Disabled homolog 2 (si:ch211-204c21.1) in Danio rerio

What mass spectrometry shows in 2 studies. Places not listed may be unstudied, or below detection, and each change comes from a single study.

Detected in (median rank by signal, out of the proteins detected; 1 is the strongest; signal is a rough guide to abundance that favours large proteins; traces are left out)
- PAC2 cells — rank 1200 of 6400 (1 study)
- larval trunk — rank 3100 of 6800 (1 study)

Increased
- day 18 (early stationary phase) vs day 7 (mid-exponential phase) [zebrafish PAC2 embryonic cell line cultured cells]: 1.6-fold (n=3)